# CD3E, T-cell surface glycoprotein CD3 epsilon chain in Sus scrofa

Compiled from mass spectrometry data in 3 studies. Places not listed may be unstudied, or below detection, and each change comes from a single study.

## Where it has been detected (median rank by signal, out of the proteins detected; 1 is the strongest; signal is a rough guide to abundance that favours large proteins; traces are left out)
- peripheral blood mononuclear cells: rank 1400 of 2800 (1 study)
- jejunum: rank 2400 of 3500 (1 study)
- lung: rank 3800 of 6100 (1 study)